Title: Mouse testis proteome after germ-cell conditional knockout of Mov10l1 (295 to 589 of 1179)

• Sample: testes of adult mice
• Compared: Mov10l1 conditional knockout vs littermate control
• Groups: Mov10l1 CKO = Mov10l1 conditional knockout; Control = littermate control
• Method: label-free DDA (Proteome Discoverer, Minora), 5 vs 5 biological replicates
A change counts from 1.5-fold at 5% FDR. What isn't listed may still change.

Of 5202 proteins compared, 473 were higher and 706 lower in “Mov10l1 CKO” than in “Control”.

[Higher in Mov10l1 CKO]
• Abhd4: 2.5x, 5/5 agree
• Dop1a: 2.5x, 5/5 agree
• Pawr: 2.5x, 5/5 agree
• Ppic: 2.5x, 5/5 agree
• Inha: 2.5x, 5/5 agree
• Tmem126b: 2.5x, 4/4 agree
• Tubb6: 2.5x, 5/5 agree
• Gls: 2.5x, 5/5 agree
• Dhodh: 2.5x, 5/5 agree
• Nlrx1: 2.5x, 5/5 agree
• Tmlhe: 2.5x, 5/5 agree
• Coro7: 2.5x, 5/5 agree
• Coq6: 2.5x, 5/5 agree
• Stat3: 2.5x, 5/5 agree
• Mtif2: 2.5x, 5/5 agree
• Hook3: 2.4x, 5/5 agree
• Ehhadh: 2.4x, 5/5 agree
• Aldh1a7: 2.4x, 5/5 agree
• P01878 Ig alpha chain C region: 2.4x, 3/3 agree
• Bloc1s3: 2.4x, 5/5 agree
• Clybl: 2.4x, 5/5 agree
• Aldh5a1: 2.4x, 5/5 agree
• Syap1: 2.4x, 5/5 agree
• Skt: 2.4x, 5/5 agree
• Ube2q1: 2.4x, 5/5 agree
• Wbp4: 2.4x, 5/5 agree
• Slc7a8: 2.4x, 5/5 agree
• Pdk1: 2.4x, 5/5 agree
• Nhlrc2: 2.4x, 5/5 agree
• Gna14: 2.4x, 5/5 agree
• Mfge8: 2.4x, 5/5 agree
• Hsd17b11: 2.4x, 5/5 agree
• Slc25a22: 2.3x, 5/5 agree
• Mpst: 2.3x, 5/5 agree
• Ilkap: 2.3x, 5/5 agree
• Ddx56: 2.3x, 5/5 agree
• Anln: 2.3x, 5/5 agree
• Asah1: 2.3x, 5/5 agree
• Mvk: 2.3x, 5/5 agree
• Rhbg: 2.3x, 5/5 agree
• Baz1b: 2.3x, 5/5 agree
• Gatm: 2.3x, 5/5 agree
• Mccc1: 2.3x, 5/5 agree
• Ftmt: 2.3x, 5/5 agree
• Anxa6: 2.3x, 5/5 agree
• Tbl3: 2.3x, 5/5 agree
• Anks1a: 2.3x, 5/5 agree
• Lin7c: 2.3x, 5/5 agree
• Rbp1: 2.3x, 5/5 agree
• Ddi2: 2.3x, 5/5 agree
• Gphn: 2.3x, 5/5 agree
• Cox6b1: 2.3x, 5/5 agree
• Cyp11a1: 2.3x, 5/5 agree
• Mta1: 2.2x, 5/5 agree
• Hmgcs2: 2.2x, 5/5 agree
• Cyp4f14: 2.2x, 5/5 agree
• Atg5: 2.2x, 5/5 agree
• Retsat: 2.2x, 5/5 agree
• Gnaq: 2.2x, 5/5 agree
• Fabp3: 2.2x, 5/5 agree
• Mme: 2.2x, 5/5 agree
• Fabp5: 2.2x, 5/5 agree
• Ctnna1: 2.2x, 5/5 agree
• Cpox: 2.2x, 5/5 agree
• Scpep1: 2.2x, 5/5 agree
• Eci2: 2.2x, 5/5 agree
• Polr3b: 2.2x, 5/5 agree
• Anapc4: 2.1x, 5/5 agree
• Smad9: 2.1x, 5/5 agree
• Shoc2: 2.1x, 5/5 agree
• Rhot2: 2.1x, 5/5 agree
• Sin3a: 2.1x, 5/5 agree
• Ostf1: 2.1x, 5/5 agree
• Ambp: 2.1x, 5/5 agree
• Cyb5r3: 2.1x, 5/5 agree
• Hnrnph2: 2.1x, 5/5 agree
• Aldh1l1: 2.1x, 5/5 agree
• Camk2d: 2.1x, 5/5 agree
• Coq9: 2.1x, 4/4 agree
• Rab13: 2.1x, 5/5 agree
• Mrpl9: 2.1x, 5/5 agree
• Rnf2: 2.1x, 5/5 agree
• Ctsb: 2.1x, 5/5 agree
• Senp3: 2.1x, 5/5 agree
• Anxa4: 2.1x, 5/5 agree
• Vwa5a: 2.1x, 5/5 agree
• Rmdn1: 2.1x, 5/5 agree
• Ctsa: 2.1x, 5/5 agree
• Myo1d: 2.1x, 5/5 agree
• Myo18a: 2x, 5/5 agree
• Fdxr: 2x, 5/5 agree
• Cryzl2: 2x, 5/5 agree
• Hsd3b1: 2x, 5/5 agree
• Tmed5: 2x, 5/5 agree
• Lrrfip2: 2x, 5/5 agree
• Heatr3: 2x, 5/5 agree
• Tbc1d9b: 2x, 5/5 agree
• Ca1: 2x, 5/5 agree
• Niban1: 2x, 5/5 agree
• Serpinb1a: 2x, 5/5 agree
• Pccb: 2x, 5/5 agree
• Txlna: 2x, 5/5 agree
• Ncbp3: 2x, 5/5 agree
• Ndufa4: 2x, 5/5 agree
• Dhdh: 2x, 5/5 agree
• Sri: 2x, 5/5 agree
• Urod: 2x, 5/5 agree
• NM_008212_1-Hadh_cds: 2x, 5/5 agree
• Cers6: 2x, 4/4 agree
• Slc25a24: 2x, 5/5 agree
• Sphk2: 2x, 5/5 agree
• Gstk1: 2x, 5/5 agree
• NM_010145_1-Ephx1_cds: 2x, 5/5 agree
• Brat1: 2x, 5/5 agree
• Acot6: 2x, 5/5 agree
• Hspa13: 2x, 5/5 agree
• Hsd17b3: 1.9x, 5/5 agree
• Akt2: 1.9x, 5/5 agree
• Dstn: 1.9x, 5/5 agree
• Glul: 1.9x, 5/5 agree
• Tpd52: 1.9x, 5/5 agree
• Atg3: 1.9x, 5/5 agree
• Rpl10: 1.9x, 5/5 agree
• Nptn: 1.9x, 5/5 agree
• Cstb: 1.9x, 5/5 agree
• Akap8l: 1.9x, 5/5 agree
• Dbt: 1.9x, 5/5 agree
• Tst: 1.9x, 5/5 agree
• Lcp1: 1.9x, 5/5 agree
• Gfm1: 1.9x, 5/5 agree
• Cpne3: 1.9x, 5/5 agree
• Diaph2: 1.9x, 5/5 agree
• Mri1: 1.9x, 5/5 agree
• Grhpr: 1.9x, 5/5 agree
• Gstm6: 1.9x, 5/5 agree
• Crot: 1.9x, 5/5 agree
• Gpr108: 1.9x, 4/5 agree
• Mrps9: 1.9x, 5/5 agree
• Ass1: 1.9x, 5/5 agree
• Rab12: 1.9x, 5/5 agree
• Ttk: 1.9x, 5/5 agree
• Zc3h11a: 1.9x, 5/5 agree
• Agt: 1.9x, 5/5 agree
• Mmut: 1.9x, 5/5 agree
• Hpca: 1.9x, 5/5 agree
• Eed: 1.9x, 5/5 agree
• Med23: 1.9x, 5/5 agree
• Kif11: 1.9x, 5/5 agree

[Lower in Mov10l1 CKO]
• Rpgr: 7.2x, 5/5 agree
• Sod3: 7.1x, 5/5 agree
• Plb1: 6.8x, 5/5 agree
• Acrbp: 6.8x, 5/5 agree
• Dnah3: 6.6x, 5/5 agree
• Prkar2a: 6.6x, 5/5 agree
• Ace3: 6.5x, 5/5 agree
• Catip: 6.5x, 4/4 agree
• Arhgef6: 6.5x, 4/4 agree
• Actl9: 6.3x, 5/5 agree
• Hook1: 6.3x, 5/5 agree
• Agpat2: 6.3x, 3/3 agree
• Pacs2: 6.2x, 4/4 agree
• Spam1: 6.1x, 5/5 agree
• Spink2: 6.1x, 4/4 agree
• Gtsf1l: 6x, 5/5 agree
• Cep170: 6x, 5/5 agree
• Lrrd1: 5.8x, 2/2 agree
• Arl8a: 5.7x, 5/5 agree
• Fsip2: 5.7x, 5/5 agree
• Tex29: 5.6x, 4/4 agree
• Glipr1l1: 5.6x, 5/5 agree
• Gpx4: 5.6x, 5/5 agree
• Gk: 5.6x, 5/5 agree
• Enkur: 5.6x, 4/4 agree
• Dnajb13: 5.5x, 5/5 agree
• Cwf19l2: 5.5x, 5/5 agree
• Cab39l: 5.5x, 5/5 agree
• Pdpk1: 5.5x, 5/5 agree
• Adam24: 5.4x, 3/3 agree
• Defb19: 5.4x, 5/5 agree
• Mroh2a: 5.4x, 2/2 agree
• Ghitm: 5.3x, 5/5 agree
• Izumo4: 5.3x, 5/5 agree
• Cdc34: 5.3x, 5/5 agree
• Cdk18: 5.3x, 4/4 agree
• Adam1b: 5x, 5/5 agree
• Inpp1: 4.9x, 5/5 agree
• Smim24: 4.9x, 3/3 agree
• Mast3: 4.8x, 5/5 agree
• Acr: 4.8x, 5/5 agree
• Mapre3: 4.8x, 5/5 agree
• Prnd: 4.7x, 5/5 agree
• Rab3ip: 4.7x, 5/5 agree
• Xrra1: 4.7x, 3/3 agree
• Lgals9: 4.7x, 5/5 agree
• Ace: 4.7x, 5/5 agree
• Lrrc71: 4.7x, 2/2 agree
• Cavin2: 4.7x, 5/5 agree
• Cracd: 4.5x, 5/5 agree
• Rp2: 4.5x, 2/2 agree
• Odf1: 4.5x, 4/4 agree
• Pacrg: 4.4x, 5/5 agree
• Rab3il1: 4.4x, 4/4 agree
• Osbpl10: 4.4x, 4/4 agree
• Ddhd1: 4.4x, 5/5 agree
• Prss21: 4.3x, 5/5 agree
• Akap1: 4.3x, 5/5 agree
• Asns: 4.3x, 5/5 agree
• Tex2: 4.3x, 5/5 agree
• Cfap58: 4.3x, 2/2 agree
• Slc9b1: 4.3x, 4/4 agree
• Ccdc186: 4.2x, 5/5 agree
• Mprip: 4.2x, 5/5 agree
• Nrdc: 4.2x, 5/5 agree
• Cfap206: 4.2x, 5/5 agree
• Rnf220: 4.2x, 4/4 agree
• Ppp2r5a: 4.2x, 3/3 agree
• Izumo1: 4.1x, 5/5 agree
• Gdpd4: 4.1x, 5/5 agree
• Hipk4: 4x, 5/5 agree
• Hspb9: 3.9x, 5/5 agree
• Spock2: 3.9x, 4/4 agree
• Ulk4: 3.9x, 5/5 agree
• Clip1: 3.9x, 5/5 agree
• Dnajc25: 3.9x, 5/5 agree
• Pi4k2b: 3.9x, 3/3 agree
• Dpysl3: 3.9x, 5/5 agree
• Fam78a: 3.9x, 5/5 agree
• Fbxo2: 3.9x, 3/3 agree
• Bscl2: 3.8x, 4/4 agree
• Saxo4: 3.8x, 5/5 agree
• Ssx2ip: 3.8x, 5/5 agree
• Nucb1: 3.8x, 5/5 agree
• Spag17: 3.8x, 5/5 agree
• Wfdc15a: 3.7x, 2/2 agree
• Cast: 3.7x, 5/5 agree
• Rabepk: 3.7x, 5/5 agree
• Bltp3b: 3.7x, 5/5 agree
• Sorbs3: 3.7x, 5/5 agree
• Gas8: 3.6x, 4/4 agree
• Spata19: 3.6x, 5/5 agree
• Osbp2: 3.6x, 5/5 agree
• Atxn3: 3.6x, 5/5 agree
• Bspry: 3.6x, 5/5 agree
• Glipr1l2: 3.6x, 4/4 agree
• Atp6v1e2: 3.6x, 5/5 agree
• Usp15: 3.6x, 5/5 agree
• Arhgef2: 3.6x, 5/5 agree
• Lpp: 3.6x, 5/5 agree
• Arsa: 3.6x, 5/5 agree
• Gk2: 3.6x, 5/5 agree
• Frzb: 3.5x, 5/5 agree
• Bbs4: 3.5x, 4/4 agree
• Tsga8: 3.5x, 5/5 agree
• Pebp4: 3.5x, 5/5 agree
• Saysd1: 3.5x, 5/5 agree
• Mup1: 3.5x, 5/5 agree
• Isca1: 3.5x, 5/5 agree
• Mark3: 3.5x, 4/4 agree
• Plpp1: 3.5x, 3/3 agree
• Hp: 3.4x, 5/5 agree
• Usp16: 3.4x, 5/5 agree
• Dcaf5: 3.3x, 4/4 agree
• Drc7: 3.3x, 4/4 agree
• Mycbpap: 3.3x, 5/5 agree
• Mpc2: 3.3x, 5/5 agree
• Hmox2: 3.3x, 5/5 agree
• Rsph9: 3.3x, 5/5 agree
• Gtpbp2: 3.3x, 5/5 agree
• Tulp2: 3.3x, 5/5 agree
• Ldhc: 3.3x, 5/5 agree
• Flnb: 3.2x, 5/5 agree
• Pla2g6: 3.2x, 5/5 agree
• Tekt1: 3.2x, 5/5 agree
• Spa17: 3.2x, 5/5 agree
• Actl7b: 3.2x, 5/5 agree
• Git1: 3.1x, 5/5 agree
• Iqcd: 3.1x, 5/5 agree
• Raf1: 3.1x, 5/5 agree
• Lgals8: 3.1x, 5/5 agree
• Cdk16: 3.1x, 5/5 agree
• Optn: 3.1x, 5/5 agree
• Usp34: 3x, 5/5 agree
• Fbxo42: 3x, 2/2 agree
• Mtfr1: 3x, 5/5 agree
• Gpx8: 3x, 5/5 agree
• Zmynd15: 3x, 5/5 agree
• Bltp2: 3x, 4/4 agree
• Retreg3: 3x, 4/4 agree
• Gstm5: 3x, 5/5 agree
• Prss46: 3x, 5/5 agree
• Dnaaf9: 3x, 5/5 agree
• Phyhipl: 3x, 5/5 agree
• Ccdc88a: 3x, 5/5 agree
• Drc3: 2.9x, 3/3 agree
• Dnali1: 2.9x, 5/5 agree